**Bacillus subtilis psd Phosphatidylserine decarboxylase proenzyme**

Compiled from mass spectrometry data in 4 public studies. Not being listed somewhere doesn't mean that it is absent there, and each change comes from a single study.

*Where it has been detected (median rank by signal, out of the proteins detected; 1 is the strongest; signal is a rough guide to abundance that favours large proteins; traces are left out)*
- cultured cells [#1100 of 1700 (3 studies, 320 to 1100)]

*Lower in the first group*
- 3% ethanol (60 min) vs untreated, in Bacillus subtilis PY79 wild-type cells: 1.9-fold (n=3)
- 3% ethanol (60 min) vs untreated, in stressosome deletion strain, in Bacillus subtilis PY79 cells with clean deletion of rsbRA-rsbS and all other stressosome components: 1.7-fold (n=3)
- 3% ethanol (60 min) vs untreated, in rsbRA/rsbS stop-codon strain, in Bacillus subtilis PY79 cells with stop codons in rsbRA and rsbS and deletion of other stressosome components: 1.9-fold (n=3)
- 20 h vs 8 h of biofilm growth, in pellicle biofilm of Bacillus subtilis NCIB 3610: 4.4-fold (n=3)